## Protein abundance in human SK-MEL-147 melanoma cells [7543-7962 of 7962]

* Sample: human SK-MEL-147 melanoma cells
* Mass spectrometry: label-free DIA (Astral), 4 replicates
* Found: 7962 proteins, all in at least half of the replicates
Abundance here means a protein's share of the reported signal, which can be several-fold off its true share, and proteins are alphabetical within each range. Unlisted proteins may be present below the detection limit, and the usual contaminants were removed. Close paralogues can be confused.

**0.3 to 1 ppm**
Symbol,Name
AASDH,Beta-alanine-activating enzyme
ABTB2,Ankyrin repeat and BTB/POZ domain-containing protein 2
ADAT2,tRNA-specific adenosine deaminase 2
ADCK5,Uncharacterized aarF domain-containing protein kinase 5
AKIRIN2,Akirin-2
ALG12,"Dol-P-Man:Man(7)GlcNAc(2)-PP-Dol alpha-1,6-mannosyltransferase"
AMD1,S-adenosylmethionine decarboxylase proenzyme
AMN1,Protein AMN1 homolog
ANKRD9,Ankyrin repeat domain-containing protein 9
ANKS3,Ankyrin repeat and SAM domain-containing protein 3
AP5B1,AP-5 complex subunit beta-1
APOBEC3F,DNA dC->dU-editing enzyme APOBEC-3F
ARHGAP42,Rho GTPase-activating protein 42
ARHGEF6,Rho guanine nucleotide exchange factor 6
ASB3,Ankyrin repeat and SOCS box protein 3
ASH1L,Histone-lysine N-methyltransferase ASH1L
ATG14,Beclin 1-associated autophagy-related key regulator
AXIN1,Axin-1
BBS4,BBSome complex member BBS4
BCL2L12,Bcl-2-like protein 12
BCL9,B-cell CLL/lymphoma 9 protein
BNC2,Zinc finger protein basonuclin-2
BRPF3,Bromodomain and PHD finger-containing protein 3
BTBD9,BTB/POZ domain-containing protein 9
C12orf57,Protein C10
C15orf40,UPF0235 protein C15orf40
C1orf43,Protein C1orf43
CABLES1,CDK5 and ABL1 enzyme substrate 1
CACNB3,Voltage-dependent L-type calcium channel subunit beta-3
CADM4,Cell adhesion molecule 4
CAMKMT,Calmodulin-lysine N-methyltransferase
CARD10,Caspase recruitment domain-containing protein 10
CARD6,Caspase recruitment domain-containing protein 6
CARMIL2,"Capping protein, Arp2/3 and myosin-I linker protein 2"
CASP8AP2,CASP8-associated protein 2
CASP9,Caspase-9
CCDC14,Coiled-coil domain-containing protein 14
CCDC90B,"Coiled-coil domain-containing protein 90B, mitochondrial"
CCNQ,Cyclin-Q
CD109,CD109 antigen
CDPF1,Cysteine-rich DPF motif domain-containing protein 1
CDYL2,Chromodomain Y-like protein 2
CEND1,Cell cycle exit and neuronal differentiation protein 1
CENPS,Centromere protein S
CEP104,Centrosomal protein of 104 kDa
CEP120,Centrosomal protein of 120 kDa
CEP20,Centrosomal protein 20
CEP83,Centrosomal protein of 83 kDa
CFAP410,Cilia- and flagella-associated protein 410
CHFR,E3 ubiquitin-protein ligase CHFR
CHST11,Carbohydrate sulfotransferase 11
CHSY1,Chondroitin sulfate synthase 1
CLK4,Dual specificity protein kinase CLK4
CLN8,Protein CLN8
CNNM2,Metal transporter CNNM2
CNTROB,Centrobin
COPZ2,Coatomer subunit zeta-2
CPAP,Centrosomal P4.1-associated protein
CRAMP1,Protein cramped-like
DAXX,Death domain-associated protein 6
DCAF10,DDB1- and CUL4-associated factor 10
DCBLD1,"Discoidin, CUB and LCCL domain-containing protein 1"
DESI2,Deubiquitinase DESI2
DMWD,Dystrophia myotonica WD repeat-containing protein
DMXL2,DmX-like protein 2
DNAH1,Dynein axonemal heavy chain 1
DNAJC12,DnaJ homolog subfamily C member 12
DNAJC14,DnaJ homolog subfamily C member 14
DNAJC24,DnaJ homolog subfamily C member 24
DPH7,Diphthine methyltransferase
DSTYK,Dual serine/threonine and tyrosine protein kinase
E2F7,Transcription factor E2F7
EDEM2,ER degradation-enhancing alpha-mannosidase-like protein 2
EEF1AKMT1,EEF1A lysine methyltransferase 1
EEIG2,EEIG family member 2
EFEMP1,EGF-containing fibulin-like extracellular matrix protein 1
ELK1,ETS domain-containing protein Elk-1
ENTPD7,Ectonucleoside triphosphate diphosphohydrolase 7
ERCC8,DNA excision repair protein ERCC-8
ESCO1,N-acetyltransferase ESCO1
ETS2,Protein C-ets-2
FAAP100,Fanconi anemia core complex-associated protein 100
FAM219B,Protein FAM219B
FAM222B,Protein FAM222B
FAN1,Fanconi-associated nuclease 1
FANCL,E3 ubiquitin-protein ligase FANCL
FBXL17,F-box/LRR-repeat protein 17
FBXO38,F-box only protein 38
FBXO46,F-box only protein 46
FERRY3,Ferry endosomal RAB5 effector complex subunit 3
FMN2,Formin-2
FNIP1,Folliculin-interacting protein 1
FOXC1,Forkhead box protein C1
FOXRED2,FAD-dependent oxidoreductase domain-containing protein 2
FSD1L,FSD1-like protein
FUCA1,Tissue alpha-L-fucosidase
FYN,Tyrosine-protein kinase Fyn
GAB1,GRB2-associated-binding protein 1
GABPB2,GA-binding protein subunit beta-2
GGACT,Gamma-glutamylaminecyclotransferase
GLYCTK,Glycerate kinase
GPBP1,Vasculin
GPX3,Glutathione peroxidase 3
GRAMD1A,Protein Aster-A
GRK5,G protein-coupled receptor kinase 5
HERPUD2,Homocysteine-responsive endoplasmic reticulum-resident ubiquitin-like domain member 2 protein
HMGXB3,HMG domain-containing protein 3
HRH1,Histamine H1 receptor
HYCC2,Hyccin 2
IFI44,Interferon-induced protein 44
IFRD1,Interferon-related developmental regulator 1
IFT122,Intraflagellar transport protein 122 homolog
IFT88,Intraflagellar transport protein 88 homolog
ING5,Inhibitor of growth protein 5
INO80D,INO80 complex subunit D
INSIG2,Insulin-induced gene 2 protein
IRAK2,Interleukin-1 receptor-associated kinase-like 2
JARID2,Protein Jumonji
KAT14,Cysteine-rich protein 2-binding protein
KATNBL1,KATNB1-like protein 1
KBTBD11,Kelch repeat and BTB domain-containing protein 11
KBTBD7,Kelch repeat and BTB domain-containing protein 7
KBTBD8,Kelch repeat and BTB domain-containing protein 8
KCTD17,BTB/POZ domain-containing protein KCTD17
KCTD21,BTB/POZ domain-containing protein KCTD21
KLF3/KLF12,Krueppel-like factor 3
KLHL22,Kelch-like protein 22
KPNA5,Importin subunit alpha-6
KXD1,KxDL motif-containing protein 1
LRRC8B,Volume-regulated anion channel subunit LRRC8B
LRRC8D,Volume-regulated anion channel subunit LRRC8D
LYSMD1,LysM and putative peptidoglycan-binding domain-containing protein 1
MANEA,"Glycoprotein endo-alpha-1,2-mannosidase"
MAP9,Microtubule-associated protein 9
MARK1,Serine/threonine-protein kinase MARK1
MAST3,Microtubule-associated serine/threonine-protein kinase 3
MBD6,Methyl-CpG-binding domain protein 6
MEF2A,Myocyte-specific enhancer factor 2A
MFSD9,Major facilitator superfamily domain-containing protein 9
MLH3,DNA mismatch repair protein Mlh3
MLLT6,Protein AF-17
MTBP,Mdm2-binding protein
MTF1,Metal regulatory transcription factor 1
MTFMT,"Methionyl-tRNA formyltransferase, mitochondrial"
MTMR4,"Phosphatidylinositol-3,5-bisphosphate 3-phosphatase MTMR4"
MYNN,Myoneurin
NAALAD2,N-acetylated-alpha-linked acidic dipeptidase 2
NACC2,Nucleus accumbens-associated protein 2
NAV2,Neuron navigator 2
NDC1,Nucleoporin NDC1
NET1,Neuroepithelial cell-transforming gene 1 protein
NIN,Ninein
NIPA1,Magnesium transporter NIPA1
NPRL2,GATOR1 complex protein NPRL2
NR1H3/NR1H2,Oxysterols receptor LXR-alpha
NR2F1,COUP transcription factor 1
NSUN3,"tRNA (cytosine(34)-C(5))-methyltransferase, mitochondrial"
OGFRL1,Opioid growth factor receptor-like protein 1
OTUD3,OTU domain-containing protein 3
PANK1,Pantothenate kinase 1
PARD6G,Partitioning defective 6 homolog gamma
PCMTD2,Protein-L-isoaspartate O-methyltransferase domain-containing protein 2
PCNX3,Pecanex-like protein 3
PDE7A,"High affinity 3',5'-cyclic-AMP phosphodiesterase 7A"
PEX10,Peroxisome biogenesis factor 10
PHF20L1,PHD finger protein 20-like protein 1
PHLPP1,PH domain leucine-rich repeat-containing protein phosphatase 1
PIGO,"GPI ethanolamine phosphate transferase 3, catalytic subunit"
PIK3R3,Phosphatidylinositol 3-kinase regulatory subunit gamma
PLEKHG4B,Pleckstrin homology domain-containing family G member 4B
PLTP,Phospholipid transfer protein
POLL,DNA polymerase lambda
PPDPF,Pancreatic progenitor cell differentiation and proliferation factor
PPP1R16A,Protein phosphatase 1 regulatory subunit 16A
PROCR,Endothelial protein C receptor
PRR14,Proline-rich protein 14
PTPRM,Receptor-type tyrosine-protein phosphatase mu
PTTG1,Securin
PWWP3A,PWWP domain-containing DNA repair factor 3A
R3HCC1L,Coiled-coil domain-containing protein R3HCC1L
RADX,RPA-related protein RADX
RARA,Retinoic acid receptor alpha
RBL2,Retinoblastoma-like protein 2
RBM20,RNA-binding protein 20
REEP2,Receptor expression-enhancing protein 2
RESF1,Retroelement silencing factor 1
RFNG,"Beta-1,3-N-acetylglucosaminyltransferase radical fringe"
RFXAP,Regulatory factor X-associated protein
RGPD4/RGPD3/RGPD8/…,RanBP2-like and GRIP domain-containing protein 4
RGPD5,RANBP2-like and GRIP domain-containing protein 5/6
RGS12,Regulator of G-protein signaling 12
RIC1,Guanine nucleotide exchange factor subunit RIC1
RNF130,E3 ubiquitin-protein ligase RNF130
RNF167,E3 ubiquitin-protein ligase RNF167
RNF187,E3 ubiquitin-protein ligase RNF187
RNPEPL1,Aminopeptidase RNPEPL1
RPAIN,RPA-interacting protein
RPP21,Ribonuclease P protein subunit p21
RPS6KC1,Ribosomal protein S6 kinase delta-1
RPUSD1,RNA pseudouridylate synthase domain-containing protein 1
RUBCN,Run domain Beclin-1-interacting and cysteine-rich domain-containing protein
RWDD3,RWD domain-containing protein 3
SAP18,Histone deacetylase complex subunit SAP18
SCMH1,Polycomb protein SCMH1
SECISBP2,Selenocysteine insertion sequence-binding protein 2
SH2B3,SH2B adapter protein 3
SH2D5,SH2 domain-containing protein 5
SH3BP2,SH3 domain-binding protein 2
SH3TC2,SH3 domain and tetratricopeptide repeat-containing protein 2
SHARPIN,Sharpin
SIKE1,Suppressor of IKBKE 1
SLC18B1,MFS-type transporter SLC18B1
SLC1A3,Excitatory amino acid transporter 1
SLC25A30,Kidney mitochondrial carrier protein 1
SLC2A13,Proton myo-inositol cotransporter
SLC38A9,Neutral amino acid transporter 9
SLC39A11,Zinc transporter ZIP11
SLC43A1,Large neutral amino acids transporter small subunit 3
SLC49A4,Solute carrier family 49 member 4
SLC6A17,Sodium-dependent neutral amino acid transporter SLC6A17
SLC6A9,Sodium- and chloride-dependent glycine transporter 1
SLX4IP,Protein SLX4IP
SMAD1,Mothers against decapentaplegic homolog 1
SNX19,Sorting nexin-19
SP6,Transcription factor Sp6
SPIN4,Spindlin-4
ST3GAL1,"CMP-N-acetylneuraminate-beta-galactosamide-alpha-2,3-sialyltransferase 1"
STOML1,Stomatin-like protein 1
SYNGR3,Synaptogyrin-3
TADA1,Transcriptional adapter 1
TADA2B,Transcriptional adapter 2-beta
TBC1D7,TBC1 domain family member 7
TCEAL8,Transcription elongation factor A protein-like 8
TENT4A,Terminal nucleotidyltransferase 4A
TGFBR2,TGF-beta receptor type-2
TICAM1,TIR domain-containing adapter molecule 1
TIGD5,Tigger transposable element-derived protein 5
TIMM9,Mitochondrial import inner membrane translocase subunit Tim9
TMEM102,Transmembrane protein 102
TMEM183A/TMEM183BP,Transmembrane protein 183A
TMEM208,Transmembrane protein 208
TMEM222,Transmembrane protein 222
TMEM231,Transmembrane protein 231
TMEM51,Transmembrane protein 51
TMEM98,Transmembrane protein 98
TOPORS,E3 ubiquitin-protein ligase Topors
TPGS1,Tubulin polyglutamylase complex subunit 1
TPP1,Tripeptidyl-peptidase 1
TRAF1,TNF receptor-associated factor 1
TRAF3IP2,E3 ubiquitin ligase TRAF3IP2
TRIM46,Tripartite motif-containing protein 46
TRIM7,E3 ubiquitin-protein ligase TRIM7
TRMO,tRNA (adenine(37)-N6)-methyltransferase
TRNAU1AP,tRNA selenocysteine 1-associated protein 1
TRPC7,Short transient receptor potential channel 7
TSKU,Tsukushi
TSPYL2,Testis-specific Y-encoded-like protein 2
TTC3,E3 ubiquitin-protein ligase TTC3
TTC31,Tetratricopeptide repeat protein 31
TTC8,Tetratricopeptide repeat protein 8
TTLL5,Tubulin polyglutamylase TTLL5
TXNDC11,Thioredoxin domain-containing protein 11
UBE2Q2,Ubiquitin-conjugating enzyme E2 Q2
UQCC4,Ubiquinol-cytochrome c reductase complex assembly factor 4
USP30,Ubiquitin carboxyl-terminal hydrolase 30
USP46,Ubiquitin carboxyl-terminal hydrolase 46
VDR,Vitamin D3 receptor
VGLL4,Transcription cofactor vestigial-like protein 4
VPS54,Vacuolar protein sorting-associated protein 54
YJU2B,Probable splicing factor YJU2B
YY1AP1,YY1-associated protein 1
ZBED3,Zinc finger BED domain-containing protein 3
ZBTB14,Zinc finger and BTB domain-containing protein 14
ZBTB39,Zinc finger and BTB domain-containing protein 39
ZDHHC12,Palmitoyltransferase ZDHHC12
ZFPM1,Zinc finger protein ZFPM1
ZNF124,Zinc finger protein 124
ZNF184,Zinc finger protein 184
ZNF276,Zinc finger protein 276
ZNF3,Zinc finger protein 3
ZNF319,Zinc finger protein 319
ZNF410,Zinc finger protein 410
ZNF414,Zinc finger protein 414
ZNF445,Zinc finger protein 445
ZNF561,Zinc finger protein 561
ZNF639,Zinc finger protein 639
ZNF689,Zinc finger protein 689
ZNF692,Zinc finger protein 692
ZNF746/ZNF212/ZNF783,Zinc finger protein 746
ZNF791,Zinc finger protein 791
ZNF865,Zinc finger protein 865

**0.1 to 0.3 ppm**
Symbol,Protein name
ABHD14A,Protein ABHD14A
ABHD17B,Alpha/beta hydrolase domain-containing protein 17B
ATP4A,Potassium-transporting ATPase alpha chain 1
BCLAF3,BCLAF1 and THRAP3 family member 3
BMP1,Bone morphogenetic protein 1
BMPR1A,Bone morphogenetic protein receptor type-1A
BRI3,Membrane protein BRI3
BTBD19,BTB/POZ domain-containing protein 19
BTD,Biotinidase
C2CD3,C2 domain-containing protein 3
CCDC71,Coiled-coil domain-containing protein 71
CCSER2,Serine-rich coiled-coil domain-containing protein 2
CDR2,Cerebellar degeneration-related protein 2
CEP57,Centrosomal protein of 57 kDa
CHST7,Carbohydrate sulfotransferase 7
COX6A1,"Cytochrome c oxidase subunit 6A1, mitochondrial"
CTSV,Cathepsin L2
DENND11,DENN domain-containing protein 11
F2R,Proteinase-activated receptor 1
FAM193B,Protein FAM193B
FANCE,Fanconi anemia group E protein
FANCF,Fanconi anemia group F protein
FGGY,FGGY carbohydrate kinase domain-containing protein
FOXR2,Forkhead box protein R2
FSTL3,Follistatin-related protein 3
GPC1,Glypican-1
HSP90AA2P,Heat shock protein HSP 90-alpha A2
INAVA,Innate immunity activator protein
INPP5E,Phosphatidylinositol polyphosphate 5-phosphatase type IV
IQCJ-SCHIP1/SCHIP1,IQCJ-SCHIP1 readthrough transcript protein
LIPT1,"Lipoyl amidotransferase LIPT1, mitochondrial"
LRP12,Low-density lipoprotein receptor-related protein 12
MAML1,Mastermind-like protein 1
MAP3K3,Mitogen-activated protein kinase kinase kinase 3
MCPH1,Microcephalin
MDFIC,MyoD family inhibitor domain-containing protein
MDM4,Protein Mdm4
MFSD6,Major facilitator superfamily domain-containing protein 6
MGRN1,E3 ubiquitin-protein ligase MGRN1
MMP2,72 kDa type IV collagenase
MPV17L2,Mpv17-like protein 2
MSL3,MSL complex subunit 3
MTCL3,Microtubule cross-linking factor 3
NAIF1,Nuclear apoptosis-inducing factor 1
NAT9,Alpha/beta-tubulin-N-acetyltransferase 9
NPHP3,Nephrocystin-3
NRBP2,Nuclear receptor-binding protein 2
OGG1,N-glycosylase/DNA lyase
OSBPL7,Oxysterol-binding protein-related protein 7
OSER1,Oxidative stress-responsive serine-rich protein 1
PALB2,Partner and localizer of BRCA2
PGGHG,Protein-glucosylgalactosylhydroxylysine glucosidase
PHLDB3,Pleckstrin homology-like domain family B member 3
PJA1,E3 ubiquitin-protein ligase Praja-1
PODN,Podocan
PRR14L,Protein PRR14L
RAB15,Ras-related protein Rab-15
RAB1C,Putative Ras-related protein Rab-1C
RNF141,RING finger protein 141
RNF6,E3 ubiquitin-protein ligase RNF6
RPGR,X-linked retinitis pigmentosa GTPase regulator
SCAND1,SCAN domain-containing protein 1
SEMA3B,Semaphorin-3B
SH3RF1,E3 ubiquitin-protein ligase SH3RF1
SH3RF2,E3 ubiquitin-protein ligase SH3RF2
SLCO3A1,Solute carrier organic anion transporter family member 3A1
SLX4,Structure-specific endonuclease subunit SLX4
SPA17,Sperm surface protein Sp17
SPRED1,"Sprouty-related, EVH1 domain-containing protein 1"
TAF11,Transcription initiation factor TFIID subunit 11
TBC1D12,TBC1 domain family member 12
TCF4,Transcription factor 4
TENM3,Teneurin-3
TIGD2,Tigger transposable element-derived protein 2
TIMM10B,Mitochondrial import inner membrane translocase subunit Tim10 B
TMCO4,Transmembrane and coiled-coil domain-containing protein 4
TMEM175,Endosomal/lysosomal proton channel TMEM175
TMEM62,Transmembrane protein 62
UBOX5,RING finger protein 37
UVSSA,UV-stimulated scaffold protein A
VCAN,Versican core protein
ZBTB20,Zinc finger and BTB domain-containing protein 20
ZBTB24,Zinc finger and BTB domain-containing protein 24
ZC3H10,Zinc finger CCCH domain-containing protein 10
ZDHHC8,Palmitoyltransferase ZDHHC8
ZMAT5,Zinc finger matrin-type protein 5
ZMIZ1,Zinc finger MIZ domain-containing protein 1
ZNF16,Zinc finger protein 16
ZNF496,Zinc finger protein 496
ZNF587,Zinc finger protein 587
ZNF608,Zinc finger protein 608
ZNF696,Zinc finger protein 696
ZNF7,Zinc finger protein 7

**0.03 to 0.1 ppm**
Gene,Protein name
ADIPOR1,Adiponectin receptor protein 1
ARHGEF10L,Rho guanine nucleotide exchange factor 10-like protein
BLOC1S1,Biogenesis of lysosome-related organelles complex 1 subunit 1
BORA,Protein aurora borealis
CCDC82,Coiled-coil domain-containing protein 82
DCLRE1A,DNA cross-link repair 1A protein
DEAF1,Deformed epidermal autoregulatory factor 1 homolog
FAM199X,Protein FAM199X
GOLGA8F,Putative golgin subfamily A member 8F/8G
INAFM2,Putative transmembrane protein INAFM2
KCTD2,BTB/POZ domain-containing protein KCTD2
MAF1,Repressor of RNA polymerase III transcription MAF1 homolog
MARK4,MAP/microtubule affinity-regulating kinase 4
MIB2,E3 ubiquitin-protein ligase MIB2
MIEF2,Mitochondrial dynamics protein MID49
MRNIP,MRN complex-interacting protein
NFKBIL1,NF-kappa-B inhibitor-like protein 1
POM121C,Nuclear envelope pore membrane protein POM 121C
RBFA,"Putative ribosome-binding factor A, mitochondrial"
SAMD10,Sterile alpha motif domain-containing protein 10
SNRNP35,U11/U12 small nuclear ribonucleoprotein 35 kDa protein
SPHK2,Sphingosine kinase 2
STARD4,StAR-related lipid transfer protein 4
TRMT44,Probable tRNA (uracil-O(2)-)-methyltransferase
TTPA,Alpha-tocopherol transfer protein
ZFAT,Zinc finger protein ZFAT
ZNF142,Zinc finger protein 142
ZNF845,Zinc finger protein 845

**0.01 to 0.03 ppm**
Symbol,Protein
AKAP5,A-kinase anchor protein 5
HOXA4,Homeobox protein Hox-A4
HOXD4,Homeobox protein Hox-D4
MDM1,Nuclear protein MDM1
MED31,Mediator of RNA polymerase II transcription subunit 31
NDEL1,Nuclear distribution protein nudE-like 1

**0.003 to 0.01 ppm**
Gene,Protein
CLN3,Battenin
ZNF813,Zinc finger protein 813